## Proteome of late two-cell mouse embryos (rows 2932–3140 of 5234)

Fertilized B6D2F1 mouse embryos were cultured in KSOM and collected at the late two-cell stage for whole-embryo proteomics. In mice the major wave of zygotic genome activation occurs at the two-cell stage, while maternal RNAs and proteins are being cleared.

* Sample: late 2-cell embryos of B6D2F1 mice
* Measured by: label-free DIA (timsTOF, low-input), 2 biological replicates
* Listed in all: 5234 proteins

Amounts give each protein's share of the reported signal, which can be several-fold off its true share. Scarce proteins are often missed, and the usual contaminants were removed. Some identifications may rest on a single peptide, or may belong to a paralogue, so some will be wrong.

| Gene name | Protein name | Amount (ppm) | Detected in |
| --- | --- | --- | --- |
| Pxmp2 | Peroxisomal membrane protein 2 | 28 | 2/2 |
| Acacb | Acetyl-CoA carboxylase 2 | 28 | 2/2 |
| Rpap3 | RNA polymerase II-associated protein 3 | 28 | 2/2 |
| Fam193a | Protein FAM193A | 28 | 2/2 |
| Dtd2 | D-aminoacyl-tRNA deacylase 2 | 28 | 2/2 |
| Pank3 | Pantothenate kinase 3 | 28 | 2/2 |
| Wdr45 | WD repeat domain phosphoinositide-interacting protein 4 | 28 | 2/2 |
| Ptbp3 | Polypyrimidine tract-binding protein 3 | 28 | 2/2 |
| Slc12a6 | Solute carrier family 12 member 6 | 28 | 2/2 |
| Psap | Prosaposin | 28 | 2/2 |
| Epn2 | Epsin-2 | 28 | 2/2 |
| Acadvl | Very long-chain specific acyl-CoA dehydrogenase, mitochondrial | 28 | 2/2 |
| Mix23 | Protein MIX23 | 28 | 2/2 |
| Mt-Cyb | Cytochrome b | 28 | 2/2 |
| Chm | Rab proteins geranylgeranyltransferase component A 1 | 28 | 2/2 |
| Ccdc12 | Coiled-coil domain-containing protein 12 | 28 | 2/2 |
| Q9D9H8 | Mitochondrial protein C2orf69 homolog | 28 | 2/2 |
| Phykpl | 5-phosphohydroxy-L-lysine phospho-lyase | 28 | 2/2 |
| Cstf2 | Cleavage stimulation factor subunit 2 | 28 | 2/2 |
| Galk2 | N-acetylgalactosamine kinase | 28 | 2/2 |
| Oog3 | Oogenesin-3 | 28 | 2/2 |
| Sumo1 | Small ubiquitin-related modifier 1 | 28 | 2/2 |
| Sfxn5 | Sideroflexin-5 | 28 | 2/2 |
| Mrps33 | Small ribosomal subunit protein mS33 | 28 | 2/2 |
| Dicer1 | Endoribonuclease Dicer | 28 | 2/2 |
| Golph3l | Golgi phosphoprotein 3-like | 28 | 2/2 |
| Pnn | Pinin | 28 | 2/2 |
| Sumo3 | Small ubiquitin-related modifier 3 | 28 | 2/2 |
| Cwc27 | Spliceosome-associated protein CWC27 homolog | 28 | 2/2 |
| Rimklb | Beta-citrylglutamate synthase B | 28 | 2/2 |
| Ndufa1 | NADH dehydrogenase [ubiquinone] 1 alpha subcomplex subunit 1 | 28 | 2/2 |
| Znf830 | Zinc finger protein 830 | 28 | 2/2 |
| Rnf24 | RING finger protein 24 | 28 | 2/2 |
| Arrdc1 | Arrestin domain-containing protein 1 | 28 | 2/2 |
| Mfsd10 | Major facilitator superfamily domain-containing protein 10 | 28 | 2/2 |
| Exoc4 | Exocyst complex component 4 | 28 | 2/2 |
| Seh1l | Nucleoporin SEH1 | 28 | 2/2 |
| Ubac1 | Ubiquitin-associated domain-containing protein 1 | 28 | 2/2 |
| Pola2 | DNA polymerase alpha subunit B | 28 | 2/2 |
| Obsl1 | Obscurin-like protein 1 | 28 | 1/2 |
| Emd | Emerin | 28 | 2/2 |
| Stk24 | Serine/threonine-protein kinase 24 | 28 | 2/2 |
| Dock9 | Dedicator of cytokinesis protein 9 | 28 | 2/2 |
| Anxa4 | Annexin A4 | 28 | 2/2 |
| Inpp5f | Phosphatidylinositide phosphatase SAC2 | 28 | 2/2 |
| Trappc10 | Trafficking protein particle complex subunit 10 | 27 | 2/2 |
| Aacs | Acetoacetyl-CoA synthetase | 27 | 2/2 |
| Gatad2b | Transcriptional repressor p66-beta | 27 | 2/2 |
| Mob2 | MOB kinase activator 2 | 27 | 2/2 |
| Wdr43 | WD repeat-containing protein 43 | 27 | 2/2 |
| Gmppa | Mannose-1-phosphate guanylyltransferase regulatory subunit alpha | 27 | 2/2 |
| Polr1c | DNA-directed RNA polymerases I and III subunit RPAC1 | 27 | 2/2 |
| Tti1 | TELO2-interacting protein 1 homolog | 27 | 2/2 |
| Maco1 | Macoilin | 27 | 2/2 |
| Luzp1 | Leucine zipper protein 1 | 27 | 2/2 |
| Slc35a3 | UDP-N-acetylglucosamine transporter | 27 | 2/2 |
| Crtap | Cartilage-associated protein | 27 | 2/2 |
| Adss1 | Adenylosuccinate synthetase isozyme 1 | 27 | 2/2 |
| Ebna1bp2 | Probable rRNA-processing protein EBP2 | 27 | 2/2 |
| Synj2bp | Synaptojanin-2-binding protein | 27 | 2/2 |
| Knstrn | Small kinetochore-associated protein | 27 | 2/2 |
| Wdr3 | WD repeat-containing protein 3 | 27 | 2/2 |
| Gstp2 | Glutathione S-transferase P 2 | 27 | 2/2 |
| Hmga1 | High mobility group protein HMG-I/HMG-Y | 27 | 2/2 |
| Plekhg3 | Pleckstrin homology domain-containing family G member 3 | 27 | 2/2 |
| Arfip2 | Arfaptin-2 | 27 | 2/2 |
| Ppp3ca | Protein phosphatase 3 catalytic subunit alpha | 27 | 2/2 |
| Acot1 | Acyl-coenzyme A thioesterase 1 | 27 | 2/2 |
| Ubl5 | Ubiquitin-like protein 5 | 27 | 2/2 |
| Cd81 | CD81 antigen | 27 | 2/2 |
| Capg | Macrophage-capping protein | 27 | 2/2 |
| Ap3d1 | AP-3 complex subunit delta-1 | 27 | 2/2 |
| Cdc37l1 | Hsp90 co-chaperone Cdc37-like 1 | 27 | 2/2 |
| Mcub | Calcium uniporter regulatory subunit MCUb, mitochondrial | 27 | 2/2 |
| Hs2st1 | Heparan sulfate 2-O-sulfotransferase 1 | 27 | 2/2 |
| Ssr4 | Translocon-associated protein subunit delta | 27 | 2/2 |
| Fbxw11 | F-box/WD repeat-containing protein 11 | 27 | 2/2 |
| Galnt1 | Polypeptide N-acetylgalactosaminyltransferase 1 | 27 | 2/2 |
| Txnrd3 | Thioredoxin reductase 3 | 27 | 2/2 |
| Crlf3 | Cytokine receptor-like factor 3 | 27 | 2/2 |
| Dmac1 | Distal membrane-arm assembly complex protein 1 | 27 | 2/2 |
| Cp | Ceruloplasmin | 27 | 2/2 |
| Erh | Enhancer of rudimentary homolog | 27 | 2/2 |
| Ranbp3 | Ran-binding protein 3 | 27 | 2/2 |
| Bcar3 | Breast cancer anti-estrogen resistance protein 3 homolog | 27 | 2/2 |
| Myh14 | Myosin-14 | 27 | 2/2 |
| Ninj1 | Ninjurin-1 | 27 | 2/2 |
| Rb1cc1 | RB1-inducible coiled-coil protein 1 | 27 | 2/2 |
| Hdhd2 | Haloacid dehalogenase-like hydrolase domain-containing protein 2 | 27 | 2/2 |
| Ilf3 | Interleukin enhancer-binding factor 3 | 27 | 2/2 |
| Maip1 | m-AAA protease-interacting protein 1, mitochondrial | 27 | 2/2 |
| Stk25 | Serine/threonine-protein kinase 25 | 27 | 2/2 |
| Dgke | Diacylglycerol kinase epsilon | 27 | 2/2 |
| Srek1 | Splicing regulatory glutamine/lysine-rich protein 1 | 27 | 2/2 |
| Chd4 | Chromodomain-helicase-DNA-binding protein 4 | 27 | 2/2 |
| Stk3 | Serine/threonine-protein kinase 3 | 27 | 2/2 |
| Glcci1 | Glucocorticoid-induced transcript 1 protein | 27 | 2/2 |
| Phyhipl | Phytanoyl-CoA hydroxylase-interacting protein-like | 27 | 2/2 |
| Yars1 | Tyrosine--tRNA ligase, cytoplasmic | 27 | 2/2 |
| Usp24 | Ubiquitin carboxyl-terminal hydrolase 24 | 27 | 2/2 |
| Surf6 | Surfeit locus protein 6 | 27 | 2/2 |
| Tnpo3 | Transportin-3 | 27 | 2/2 |
| Mpdu1 | Mannose-P-dolichol utilization defect 1 protein | 27 | 2/2 |
| Ndufa11 | NADH dehydrogenase [ubiquinone] 1 alpha subcomplex subunit 11 | 27 | 2/2 |
| Slc27a1 | Long-chain fatty acid transport protein 1 | 27 | 2/2 |
| Ddrgk1 | DDRGK domain-containing protein 1 | 27 | 2/2 |
| Xpnpep1 | Xaa-Pro aminopeptidase 1 | 27 | 2/2 |
| Babam2 | BRISC and BRCA1-A complex member 2 | 27 | 2/2 |
| Zfp91 | E3 ubiquitin-protein ligase ZFP91 | 27 | 2/2 |
| Eml4 | Echinoderm microtubule-associated protein-like 4 | 27 | 2/2 |
| Idi1 | Isopentenyl-diphosphate Delta-isomerase 1 | 27 | 2/2 |
| Myog | Myogenin | 27 | 2/2 |
| Snx27 | Sorting nexin-27 | 27 | 2/2 |
| Espl1 | Separin | 27 | 2/2 |
| Igf2r | Cation-independent mannose-6-phosphate receptor | 26 | 2/2 |
| Eif1 | Eukaryotic translation initiation factor 1 | 26 | 2/2 |
| Tox4 | TOX high mobility group box family member 4 | 26 | 2/2 |
| Pelp1 | Proline-, glutamic acid- and leucine-rich protein 1 | 26 | 2/2 |
| Slc16a3 | Monocarboxylate transporter 4 | 26 | 1/2 |
| Dcaf1 | DDB1- and CUL4-associated factor 1 | 26 | 2/2 |
| Atg3 | Ubiquitin-like-conjugating enzyme ATG3 | 26 | 2/2 |
| Uck2 | Uridine-cytidine kinase 2 | 26 | 2/2 |
| Tpm2 | Tropomyosin beta chain | 26 | 2/2 |
| Slc7a2 | Cationic amino acid transporter 2 | 26 | 2/2 |
| Carnmt1 | Carnosine N-methyltransferase | 26 | 2/2 |
| Gins3 | DNA replication complex GINS protein PSF3 | 26 | 2/2 |
| Thap11 | THAP domain-containing protein 11 | 26 | 2/2 |
| Arhgap28 | Rho GTPase-activating protein 28 | 26 | 2/2 |
| Ube2w | Ubiquitin-conjugating enzyme E2 W | 26 | 2/2 |
| Shtn1 | Shootin-1 | 26 | 2/2 |
| Mlh1 | DNA mismatch repair protein Mlh1 | 26 | 2/2 |
| Dab2 | Disabled homolog 2 | 26 | 2/2 |
| Tada3 | Transcriptional adapter 3 | 26 | 2/2 |
| Efcab14 | EF-hand calcium-binding domain-containing protein 14 | 26 | 2/2 |
| Tmem19 | Transmembrane protein 19 | 26 | 2/2 |
| Mrpl12 | Large ribosomal subunit protein bL12m | 26 | 2/2 |
| Tex19.2 | Testis-expressed protein 19.2 | 26 | 2/2 |
| Ppp1r11 | E3 ubiquitin-protein ligase PPP1R11 | 26 | 2/2 |
| Ntpcr | Cancer-related nucleoside-triphosphatase homolog | 26 | 2/2 |
| Ppwd1 | Peptidylprolyl isomerase domain and WD repeat-containing protein 1 | 26 | 2/2 |
| Minpp1 | Multiple inositol polyphosphate phosphatase 1 | 26 | 2/2 |
| Eny2 | Transcription and mRNA export factor ENY2 | 26 | 2/2 |
| Snx6 | Sorting nexin-6 | 26 | 1/2 |
| Mapk14 | Mitogen-activated protein kinase 14 | 26 | 2/2 |
| Ccs | Copper chaperone for superoxide dismutase | 26 | 2/2 |
| Bik | Bcl-2-interacting killer | 26 | 2/2 |
| Ncbp2 | Nuclear cap-binding protein subunit 2 | 26 | 2/2 |
| Nudt21 | Cleavage and polyadenylation specificity factor subunit 5 | 26 | 2/2 |
| Mrps2 | Small ribosomal subunit protein uS2m | 26 | 2/2 |
| Dgkd | Diacylglycerol kinase delta | 26 | 2/2 |
| Piwil2 | Piwi-like protein 2 | 26 | 2/2 |
| Gnai2 | Guanine nucleotide-binding protein G(i) subunit alpha-2 | 26 | 2/2 |
| Cog2 | Conserved oligomeric Golgi complex subunit 2 | 26 | 2/2 |
| L2hgdh | L-2-hydroxyglutarate dehydrogenase, mitochondrial | 26 | 2/2 |
| Rrbp1 | Ribosome-binding protein 1 | 26 | 2/2 |
| Ago2 | Protein argonaute-2 | 26 | 2/2 |
| Ythdf2 | YTH domain-containing family protein 2 | 26 | 2/2 |
| Sycp2l | Synaptonemal complex protein 2-like | 26 | 2/2 |
| Tmem209 | Transmembrane protein 209 | 26 | 2/2 |
| Gfm2 | Ribosome-releasing factor 2, mitochondrial | 26 | 2/2 |
| Fam234a | Protein FAM234A | 26 | 2/2 |
| Wdr91 | WD repeat-containing protein 91 | 26 | 2/2 |
| Zpr1 | Zinc finger protein ZPR1 | 26 | 2/2 |
| Snrnp70 | U1 small nuclear ribonucleoprotein 70 kDa | 26 | 2/2 |
| Hmgn2 | Non-histone chromosomal protein HMG-17 | 26 | 2/2 |
| Stard5 | StAR-related lipid transfer protein 5 | 26 | 2/2 |
| Ctbp1 | C-terminal-binding protein 1 | 26 | 2/2 |
| Bicd2 | Protein bicaudal D homolog 2 | 26 | 2/2 |
| Rrp9 | U3 small nucleolar RNA-interacting protein 2 | 26 | 2/2 |
| Imp4 | U3 small nucleolar ribonucleoprotein protein IMP4 | 26 | 2/2 |
| Sin3a | Paired amphipathic helix protein Sin3a | 26 | 2/2 |
| Hdgfl2 | Hepatoma-derived growth factor-related protein 2 | 26 | 2/2 |
| Papss1 | Bifunctional 3'-phosphoadenosine 5'-phosphosulfate synthase 1 | 26 | 2/2 |
| Pdp1 | [Pyruvate dehydrogenase [acetyl-transferring]]-phosphatase 1, mitochondrial | 26 | 2/2 |
| Lsm12 | Protein LSM12 | 26 | 2/2 |
| Anapc1 | Anaphase-promoting complex subunit 1 | 25 | 2/2 |
| Cdc42se2 | CDC42 small effector protein 2 | 25 | 2/2 |
| Elavl2 | ELAV-like protein 2 | 25 | 2/2 |
| Wbp11 | WW domain-binding protein 11 | 25 | 2/2 |
| Rab20 | Ras-related protein Rab-20 | 25 | 2/2 |
| Urod | Uroporphyrinogen decarboxylase | 25 | 2/2 |
| Rapgef5 | Rap guanine nucleotide exchange factor 5 | 25 | 2/2 |
| Mlst8 | Target of rapamycin complex subunit LST8 | 25 | 2/2 |
| Raly | RNA-binding protein Raly | 25 | 2/2 |
| Mrps30 | Large ribosomal subunit protein mL65 | 25 | 2/2 |
| Uba5 | Ubiquitin-like modifier-activating enzyme 5 | 25 | 2/2 |
| Aurkc | Aurora kinase C | 25 | 2/2 |
| Phf23 | PHD finger protein 23 | 25 | 2/2 |
| Zup1 | Zinc finger-containing ubiquitin peptidase 1 | 25 | 2/2 |
| Mrrf | Ribosome-recycling factor, mitochondrial | 25 | 2/2 |
| Cyb5b | Cytochrome b5 type B | 25 | 2/2 |
| Wdr18 | WD repeat-containing protein 18 | 25 | 2/2 |
| Oga | Protein O-GlcNAcase | 25 | 2/2 |
| Prpf40a | Pre-mRNA-processing factor 40 homolog A | 25 | 2/2 |
| Syt5 | Synaptotagmin-5 | 25 | 2/2 |
| Spcs3 | Signal peptidase complex subunit 3 | 25 | 2/2 |
| Haus1 | HAUS augmin-like complex subunit 1 | 25 | 2/2 |
| Med18 | Mediator of RNA polymerase II transcription subunit 18 | 25 | 2/2 |
| Limk2 | LIM domain kinase 2 | 25 | 2/2 |
| Yeats4 | YEATS domain-containing protein 4 | 25 | 2/2 |
| Wipf2 | WAS/WASL-interacting protein family member 2 | 25 | 2/2 |
| Tpm4 | Tropomyosin alpha-4 chain | 25 | 2/2 |
| Pdcl3 | Phosducin-like protein 3 | 25 | 2/2 |
| Gtf2a2 | Transcription initiation factor IIA subunit 2 | 25 | 2/2 |
| Rpap1 | RNA polymerase II-associated protein 1 | 25 | 2/2 |
| Strn4 | Striatin-4 | 25 | 2/2 |
| Acaca | Acetyl-CoA carboxylase 1 | 25 | 2/2 |
| Lactb2 | Endoribonuclease LACTB2 | 25 | 2/2 |
| Hsf1 | Heat shock factor protein 1 | 25 | 2/2 |